LSM4 (U6 snRNA-associated Sm-like protein LSm4) in Homo sapiens (entries 1 to 259 of 778)

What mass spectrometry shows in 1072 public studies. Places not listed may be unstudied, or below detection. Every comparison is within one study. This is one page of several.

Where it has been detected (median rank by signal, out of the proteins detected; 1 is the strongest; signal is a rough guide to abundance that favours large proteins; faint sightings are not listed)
* NLF cells: rank 210 of 3600 (1 study)
* VL-17A cells: rank 280 of 6100 (1 study)
* NBL-S cells: rank 260 of 3900 (1 study)
* colon cancer cells: rank 340 of 6100 (1 study)
* mobilized peripheral blood CD34+ cells: rank 410 of 8300 (1 study)
* teratoma: rank 290 of 3400 (1 study)
* Merkel cell carcinoma xenograft tumor (Homo sapiens with Mus musculus): rank 520 of 11000 (1 study)
* leukemic stem/progenitor cells: rank 470 of 7800 (1 study)
* germinal vesicle oocytes: rank 440 of 6000 (1 study)
* HEK293T cells (Homo sapiens with Severe acute respiratory syndrome coronavirus 2): rank 430 of 5200 (1 study)
* OPM-2 cells: rank 540 of 8100 (1 study)
* KM12SM cells: rank 500 of 6700 (1 study)
* 2-cell embryo: rank 490 of 6100 (1 study)
* LP-1 cells: rank 570 of 8100 (1 study)
* double-positive cells: rank 560 of 5800 (1 study)
* KYSE-270 cells: rank 670 of 8300 (1 study)
* brain endothelial cells: rank 690 of 8500 (1 study)
* A375R cells: rank 560 of 5600 (1 study)
* pluripotent stem cells: rank 560 of 5600 (1 study)
* QBI-293 cells: rank 630 of 7000 (1 study)
* neurons: rank 590 of 5800 (1 study)
* neural progenitor cells: rank 600 of 5700 (5 studies, 410 to 1500)
* aortic endothelial cells: rank 760 of 8600 (1 study)
* SEM cells: rank 740 of 8100 (1 study)
* kidney endothelial cells: rank 760 of 8500 (1 study)
* iPSC-derived cardiomyocyte differentiation culture: rank 560 of 4400 (1 study)
* iPSC-derived midbrain progenitor cells: rank 690 of 6700 (1 study)
* diffuse intrinsic pontine glioma cells: rank 450 of 2600 (1 study)
* HMy2.C1R cells: rank 780 of 7700 (1 study)
* HCT-15 cells: rank 690 of 5900 (2 studies, 350 to 1000)
* lung endothelial cells: rank 840 of 8500 (1 study)
* liver endothelial cells: rank 840 of 8400 (1 study)
* endothelial colony forming cells: rank 840 of 8300 (1 study)
* cardiac endothelial cells: rank 870 of 8400 (1 study)
* KM12C cells: rank 780 of 6800 (1 study)
* NCI-H660 cells: rank 950 of 9500 (1 study)
* HSC-6 cells: rank 580 of 3200 (1 study)
* blastocyst: rank 780 of 5800 (1 study)
* blood outgrowth endothelial cells: rank 970 of 8300 (1 study)
* hepatic progenitor cells: rank 620 of 3400 (1 study)
* SK-MEL-147 cells: rank 960 of 8000 (1 study)
* BT40 cells: rank 740 of 4600 (1 study)
* HEL cells: rank 800 of 5500 (1 study)
* colorectal cancer organoids: rank 870 of 6300 (2 studies, 380 to 1400)
* stem cell-derived islets: rank 760 of 4700 (1 study)
* hepatocyte-like cells: rank 640 of 3300 (1 study)
* HEK293 Flp-In cells: rank 1000 of 8400 (1 study)
* prostate cancer organoids: rank 960 of 7100 (1 study)
* T-ALL cells: rank 790 of 4800 (2 studies, 470 to 1100)
* BeWo b30 cells: rank 750 of 4000 (1 study)
* SH-SY5Y cells: rank 1000 of 7500 (13 studies, middle half 1000 to 1600)
* iPSC-derived endothelial cells: rank 970 of 6700 (1 study)
* peripheral blood mononuclear cells: rank 910 of 5900 (2 studies, 900 to 920)
* AMO-1 cells: rank 860 of 5300 (1 study)
* kidney organoids: rank 740 of 3800 (2 studies, 710 to 780)
* glioma stem cells: rank 1000 of 7000 (3 studies, 720 to 2600)
* Jurkat cells: rank 930 of 5900 (18 studies, middle half 680 to 1200)
* SK-MEL-2 cells: rank 1000 of 6600 (1 study)
* Huh7 xenograft tumor (Homo sapiens with Mus musculus): rank 820 of 4400 (1 study)
* LPS141 cells: rank 1000 of 6600 (1 study)
* C3A cells: rank 730 of 3400 (1 study)
* hESC-derived organoids: rank 1100 of 7200 (1 study)
* EBC-1 cells: rank 890 of 5000 (2 studies, 820 to 960)
* 143B cells: rank 850 of 4500 (1 study)
* IMR-90 cells: rank 1100 of 7500 (1 study)
* 1321N1 cells: rank 1300 of 11000 (1 study)
* KM12 cells: rank 1100 of 6700 (1 study)
* oocytes: rank 560 of 1900 (1 study)
* articular chondrocytes: rank 1100 of 7200 (1 study)
* brain organoids (Homo sapiens with Oropouche virus): rank 940 of 5200 (1 study)
* LS180 cells: rank 1400 of 11000 (1 study)
* Flp-In 293 cells: rank 1100 of 7700 (1 study)
* B-ALL cells: rank 560 of 1800 (1 study)
* patient-derived tumoroids: rank 1100 of 6600 (1 study)
* MM.1S cells: rank 1000 of 5600 (8 studies, middle half 840 to 1600)
* IMR-32 cells: rank 750 of 3200 (1 study)
* SCaBER cells: rank 990 of 5400 (1 study)
* TT cells: rank 1200 of 8100 (1 study)
* BLM cells: rank 1200 of 7700 (1 study)
* AC16 cells: rank 1100 of 6500 (2 studies, 690 to 1500)
* COR-L24 cells: rank 1300 of 8500 (1 study)
* hematopoietic stem cells: rank 820 of 3500 (1 study)
* CD4+ T cells: rank 1000 of 5200 (4 studies, 890 to 1900)
* SU.86.86 cells: rank 1200 of 7900 (1 study)
* MEG-01 cells: rank 1200 of 7300 (2 studies, 890 to 1500)
* NCI-H1975 cells: rank 1300 of 7900 (1 study)
* A431 cells: rank 1100 of 6200 (4 studies, 1000 to 1400)
* SK-N-BE(2)-C cells: rank 970 of 4700 (1 study)
* CD8+ T cells: rank 750 of 2800 (2 studies, 550 to 940)
* A2780 cells: rank 1100 of 6100 (4 studies, 620 to 2100)
* telencephalic organoids: rank 1100 of 5900 (1 study)
* OV81.2 cells: rank 1200 of 7200 (1 study)
* lymphoma cell lines: rank 1400 of 9100 (1 study)
* SK-HEP-1 cells: rank 870 of 3600 (1 study)
* MUTZ-3 cells: rank 940 of 4200 (1 study)
* trophectoderm-like cells: rank 1400 of 8600 (1 study)
* SK-MEL-239 cells: rank 1000 of 4700 (1 study)
* imBMEP-A cells: rank 880 of 3500 (1 study)
* skin organoid epidermis: rank 1200 of 7100 (1 study)
* OCI cells: rank 800 of 2900 (1 study)
* lung adenocarcinoma cells: rank 1300 of 7100 (2 studies, 460 to 2100)
* AML blasts: rank 1100 of 5800 (2 studies, 920 to 1400)
* LM2 cells: rank 1300 of 7400 (1 study)
* BxPC-3 cells: rank 880 of 3400 (2 studies)
* LS174T cells: rank 1000 of 4700 (2 studies, 800 to 1300)
* rectal cancer: rank 970 of 4000 (1 study)
* SCC-25 cells: rank 880 of 3300 (1 study)
* RPMI-8226 cells: rank 1200 of 6200 (2 studies, 600 to 1800)
* neural stem cells: rank 1400 of 8400 (2 studies, 440 to 2400)
* THP-1 macrophages: rank 1100 of 4800 (8 studies, middle half 990 to 1500)
* MFM223 and MDA-MB-231 cells: rank 1300 of 6900 (1 study)
* MelJuSo cells: rank 1100 of 5000 (2 studies, 780 to 1400)
* NB4 cells: rank 1100 of 4900 (2 studies, 890 to 1300)
* frontal cortex: rank 1200 of 5500 (2 studies, 780 to 1500)
* HEK293T cells: rank 1200 of 5400 (41 studies, middle half 940 to 1500)
* H1299 cells: rank 1400 of 7300 (3 studies, 960 to 2600)
* umbilical vein endothelial cells: rank 1200 of 5600 (4 studies, 880 to 1800)
* stratum corneum: rank 960 of 3500 (1 study)
* SU-DIPGXIII cells: rank 830 of 2600 (1 study)
* lentoid bodies: rank 1500 of 8700 (1 study)
* LUHMES cells: rank 1100 of 4700 (2 studies, 1100 to 1200)
* CD8+ CAR-T cells: rank 1300 of 6400 (1 study)
* prostate cancer cells: rank 1400 of 7100 (3 studies, 830 to 1900)
* iPSC-derived neurons: rank 1300 of 6600 (5 studies, 820 to 2200)
* BE(2)-C cells: rank 1200 of 5400 (2 studies, 1000 to 1400)
* HFFF-TERT fibroblasts (Homo sapiens with human cytomegalovirus): rank 1300 of 5800 (1 study)
* HEK293 cells: rank 1300 of 6600 (39 studies, middle half 880 to 1600)
* SW620 cells: rank 1200 of 5000 (6 studies, 460 to 1300)
* Expi293F cells: rank 970 of 3400 (1 study)
* motor cortex: rank 920 of 3000 (1 study)
* melanoma: rank 1400 of 7300 (3 studies, 1200 to 3100)
* mammary epithelial and breast cancer cell lines: rank 1100 of 4300 (1 study)
* HAP1 cells: rank 1400 of 7000 (12 studies, middle half 940 to 2600)
* embryoid bodies: rank 1400 of 7200 (1 study)
* chronic lymphocytic leukemia cells: rank 1100 of 4000 (2 studies, 750 to 1400)
* HepG2 cells: rank 1300 of 6200 (17 studies, middle half 1100 to 2000)
* NT2 cells: rank 1300 of 6100 (2 studies, 1300 to 1400)
* AGS cells: rank 1200 of 5300 (3 studies, 1200 to 1600)
* conventional CD4+ T cells: rank 930 of 3000 (1 study)
* induced pluripotent stem cells: rank 1400 of 6700 (18 studies, middle half 1100 to 1900)
* peripheral blood leukemia cells: rank 1300 of 5600 (3 studies, 1100 to 1400)
* CD3+ T cells: rank 950 of 3100 (1 study)
* RKO cells: rank 1200 of 5200 (9 studies, middle half 1200 to 1700)
* Huh7 cells: rank 1500 of 7200 (11 studies, middle half 1300 to 2400)
* K562 cells: rank 1300 of 5900 (22 studies, middle half 740 to 1900)
* T cells: rank 1100 of 3900 (6 studies, 580 to 1900)
* P12-ICHIKAWA cells: rank 1000 of 3300 (1 study)
* iPSC-derived cardiomyocytes: rank 1400 of 6100 (6 studies, 540 to 3200)
* AML cells: rank 1300 of 5800 (4 studies, 700 to 2800)
* OCI-AML3 cells: rank 1200 of 4300 (3 studies, 940 to 1800)
* HT-29 cells: rank 1500 of 7500 (5 studies, 820 to 3000)
* EOL-1 cells: rank 1400 of 5900 (1 study)
* T-REx-293 cells: rank 1500 of 7100 (2 studies, 1100 to 1900)
* umbilical cord blood: rank 830 of 2200 (1 study)
* Ramos cells: rank 1200 of 4500 (5 studies, 600 to 1700)
* SeAx cells: rank 1100 of 3500 (1 study)
* A375 cells: rank 1400 of 6000 (13 studies, middle half 1100 to 1700)
* PEER cells: rank 1100 of 3400 (1 study)
* low-grade serous ovarian carcinoma cell lines: rank 1300 of 5500 (1 study)
* MOLT-4 cells: rank 1400 of 5600 (2 studies, 880 to 1800)
* frontal lobe: rank 990 of 3000 (1 study)
* Huh1 cells: rank 1400 of 5900 (2 studies, 1200 to 1600)
* memory T cells: rank 1400 of 5500 (1 study)
* breast: rank 1400 of 5900 (3 studies, 1100 to 3700)
* N/TERT-1 keratinocytes: rank 1500 of 6900 (1 study)
* LNCaP-abl cells: rank 800 of 1900 (1 study)
* HK-2 cells: rank 1200 of 4600 (2 studies, 910 to 1600)
* regulatory T cells: rank 1000 of 3100 (1 study)
* induced neurons: rank 1400 of 5900 (5 studies, 830 to 1500)
* NCI-H2030 cells: rank 1400 of 5600 (2 studies, 1300 to 1500)
* LGG275 astrocytoma cells: rank 1400 of 5300 (1 study)
* ACH-3P cells: rank 950 of 2600 (1 study)
* U-87 MG cells: rank 1600 of 7400 (3 studies, 1300 to 2000)
* iPSC-derived astrocytes: rank 1600 of 6800 (4 studies, 1400 to 2300)
* HUVEC: rank 1500 of 6500 (5 studies, 700 to 2400)
* 22Rv1 cells: rank 1300 of 5000 (8 studies, middle half 650 to 1700)
* thymus: rank 1000 of 3100 (1 study)
* naive T cells: rank 1400 of 5400 (1 study)
* HBEC3-KT cells: rank 1300 of 4600 (1 study)
* bone marrow plasma cells: rank 1300 of 4900 (2 studies, 840 to 1800)
* MKL-1 cells (Homo sapiens with Merkel cell polyomavirus): rank 1200 of 3900 (1 study)
* CCRF-CEM cells: rank 1200 of 3600 (1 study)
* cortical organoids: rank 1300 of 4900 (2 studies, 1100 to 1600)
* HSB-2 cells: rank 1100 of 3300 (1 study)
* H460 cells: rank 1300 of 4800 (2 studies, 970 to 1700)
* epidermis of skin equivalent: rank 1200 of 3700 (1 study)
* HMC3 cells: rank 1700 of 8100 (2 studies, 1000 to 2400)
* MV4-11 cells: rank 1500 of 6300 (6 studies, 1200 to 2300)
* ALL-SIL cells: rank 1100 of 3300 (1 study)
* BT-474 cells: rank 1500 of 5800 (4 studies, 810 to 3700)
* PL-21 cells: rank 1500 of 5700 (1 study)
* coronary artery endothelial cells: rank 1100 of 3100 (3 studies, 960 to 1600)
* SUP-T1 cells: rank 1000 of 2700 (2 studies, 660 to 1400)
* patient-derived glioblastoma cells: rank 1200 of 4100 (1 study)
* SK-MEL-28 cells: rank 1600 of 7000 (2 studies, 1500 to 1700)
* BT-549 cells: rank 1400 of 4800 (3 studies, 1300 to 2100)
* MCF10A cells: rank 1500 of 6000 (8 studies, middle half 1400 to 1700)
* HPB-ALL cells: rank 1100 of 3200 (1 study)
* CD4+ CAR-T cells: rank 1400 of 5100 (1 study)
* SK-N-BE(2) cells: rank 1600 of 6600 (2 studies, 1400 to 1800)
* prostate tumor orthograft (Homo sapiens with Mus musculus): rank 1100 of 3000 (1 study)
* KARPAS-45 cells: rank 1100 of 3400 (1 study)
* SW480 cells: rank 1600 of 6900 (7 studies, 550 to 2900)
* skin tumor: rank 1600 of 6500 (1 study)
* MCF-7 cells: rank 1400 of 4700 (29 studies, middle half 810 to 2000)
* RD cells: rank 1700 of 7700 (2 studies, 1400 to 2000)
* DAOY cells: rank 1500 of 5900 (2 studies, 960 to 2100)
* H9 embryonic stem cells: rank 1300 of 4600 (1 study)
* intrahepatic cholangiocarcinoma cell lines: rank 1000 of 2700 (1 study)
* vertebra: rank 1500 of 5700 (1 study)
* lung: rank 1500 of 5800 (5 studies, 1200 to 1900)
* bronchoalveolar lavage fluid: rank 1400 of 4600 (1 study)
* cancer-associated fibroblasts: rank 1600 of 6700 (2 studies, 810 to 2500)
* H4 cells: rank 1400 of 5100 (1 study)
* OE33 cells: rank 1400 of 4600 (2 studies, 490 to 2200)
* peripheral blood AML blasts: rank 1500 of 5500 (1 study)
* Kasumi-1 cells: rank 1400 of 4500 (3 studies, 860 to 1600)
* medulloblastoma: rank 1800 of 7700 (2 studies, 1300 to 2200)
* embryonic stem cells: rank 1700 of 7100 (6 studies, 760 to 2500)
* SGBS preadipocytes: rank 1000 of 2600 (1 study)
* THP-1 cells: rank 1400 of 5000 (16 studies, middle half 890 to 1600)
* THP-1 cells (Homo sapiens with Mycobacterium marinum): rank 1100 of 3100 (1 study)
* EGI-1 cells: rank 1500 of 5800 (1 study)
* NCI-H292 cells: rank 1600 of 6000 (1 study)
* 2102Ep cells: rank 1200 of 3200 (1 study)
* ovarian tumor: rank 1700 of 7300 (3 studies, 1100 to 2000)
* HCT116 cells: rank 1500 of 5100 (34 studies, middle half 1100 to 1800)
* GP2d cells: rank 1600 of 6200 (1 study)
* PC-3 cells: rank 1700 of 6900 (7 studies, 660 to 4000)
* giant cell tumor of bone cells: rank 1700 of 7000 (1 study)
* acute myeloid leukemia cells: rank 1300 of 4300 (1 study)
* PeTa cells: rank 1200 of 3700 (1 study)
* SW1990 cells: rank 1700 of 7000 (1 study)
* iPSC-derived microglia: rank 1700 of 6700 (2 studies, 950 to 2400)
* SW48 cells: rank 1200 of 3400 (1 study)
* BJ-5ta cells: rank 1700 of 6400 (1 study)
* intermediate monocytes: rank 1300 of 4100 (1 study)
* ChiPS4 cells: rank 1300 of 3900 (1 study)
* osteosarcoma cells: rank 1700 of 7100 (1 study)
* colon organoids: rank 1400 of 4800 (2 studies, 1400 to 1500)
* MDA-MB-436 cells: rank 840 of 1600 (1 study)
* MD55A3 cells: rank 1800 of 7700 (1 study)
* iPSC-derived podocytes: rank 1200 of 3400 (1 study)
* MIA PaCa-2 cells: rank 1600 of 5600 (10 studies, middle half 1400 to 2300)
* ventricular zone: rank 1100 of 2600 (1 study)
* HL-60 cells: rank 1500 of 5400 (5 studies, 710 to 3100)
* glioblastoma primary cells: rank 1200 of 3200 (1 study)
* LOUCY cells: rank 1300 of 3600 (1 study)
* peripheral blood leukocytes: rank 1300 of 4100 (1 study)
* THP-1 cells (Homo sapiens with Semliki Forest virus): rank 1500 of 4900 (1 study)
* intestinal organoid monolayers (Homo sapiens with microbial community): rank 1700 of 6300 (1 study)
* SK-BR-3 cells: rank 1400 of 4500 (2 studies, 1300 to 1500)
* OCI-AML5 cells: rank 1600 of 5900 (1 study)
* LNCaP cells: rank 1700 of 6100 (6 studies, 860 to 3700)
* SD-1 cells: rank 1600 of 5700 (1 study)
* Calu-3 cells (Homo sapiens with Severe acute respiratory syndrome coronavirus 2): rank 1800 of 7400 (3 studies, 1800 to 2700)
* lymph node: rank 960 of 2000 (1 study)
* skull: rank 1400 of 4200 (2 studies, 1100 to 1700)
* OVCAR-3 cells: rank 2000 of 8700 (2 studies, 1800 to 2200)